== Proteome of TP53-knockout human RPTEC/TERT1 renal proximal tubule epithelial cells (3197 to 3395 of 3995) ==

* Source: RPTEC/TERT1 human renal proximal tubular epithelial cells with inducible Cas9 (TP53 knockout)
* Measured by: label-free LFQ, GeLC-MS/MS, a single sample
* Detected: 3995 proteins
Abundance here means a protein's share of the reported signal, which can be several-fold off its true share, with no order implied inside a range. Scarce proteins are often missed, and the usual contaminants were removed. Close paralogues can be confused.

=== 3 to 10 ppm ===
ABCC1; ABCC4; ABHD12; ABLIM1; ADAMTS1; AFG2A; AKAP8; ANAPC1; APOE; ARHGAP35; ARHGEF18; ARID2; ATG16L1; ATP6V1F; BCAR3; BET1L.
BUB1; CASC3; CBL; CCDC88A; CDC40; CDCA3; CDIPT; CDK5; CEMIP2; CFDP1; CHID1; CHTF18; CLMN; CLPB; COG1; CPNE2.
CPSF4; CPT1A; CTDP1; CWF19L1; DCAF13; DCTN5; DDA1; DHX37; DICER1; DNAAF10; DNAJB2; DOCK5; DOP1B; DYNLT3; EHBP1; EIPR1.
ETS1; EXOSC4; EXOSC9; FASTKD2; FCHO2; FGF2; FHIP2A; FNDC3A; FOXP1; FRYL; FUNDC2; FXN; FYTTD1; GCLC; GEMIN6; GMNN.
GOLGA5; GOSR2; GPATCH8; HMBS; HSPA12A; IDH3G; IFIT5; IFT27; IGF2; INPP1; INTS13; IRF3; IRS2; ITPR2; KCTD10; KHDRBS3.
KIF14; KIF20B; KIF21A/KIF21B; KLC2; KNTC1; KRR1; LAMTOR2; LGALS8; LIMD1; LIMD2; LNPK; LRRC41; MAN2A1; MAPK8/MAPK9/MAPK10; MGST2; MIF4GD.
MINK1; MIPEP; MNAT1; MORF4L2; MPHOSPH8; MPZL1; MRPL44; MRPS18A; MRPS27; MSI2/MSI1; MSTO1/APOB; MTMR1; MTMR6; MTSS2; MVD; MVK.
NAA20; NAGA; NDRG3; NEDD1; NFYC; NLE1; NOL11; NOM1; NOTCH2; OGFOD1; ORMDL1/ORMDL3/ORMDL2; PACS1; PALS1; PEX14; PFKFB3; PGGT1B.
PHKB; PI4KA/PI4KAP2/PI4KAP1; PIGT; PIP4K2B; PLEKHA1; PNKD; PNMA2; POLA2; POLR2J/POLR2J3/POLR2J2; PPAN; PRCP; PRIM1; PRNP; PROCR; PTRHD1; PWP1.
RAB3B; RANBP9; RAPH1/APBB1IP; RBM19; RBMS1; RELL1; RIPOR1; RNF114; RP2; RRP7A/RRP7BP; SCAF4; SELENOK; SELENOO; SELENOS; SEPTIN6; SLC35F2.
SMG1; SMG9; SMIM20; SPAG5; SPTLC2; SREK1; SRPK2; STK39; STX8; SUMF1; SUZ12; TAMM41; TANC2; TBC1D13; TCF12/TCF4; TFIP11.
TIA1; TMA7; TMEM209; TMF1; TMUB1; TOE1; TOM1; TRAF1; TRIM21; TRIP11; TRMT6; UAP1L1; UBXN6; UNG; USP16; USP8.
VPS45; VPS50; VPS51; WDR44; YME1L1; ZC2HC1A; ZNF593.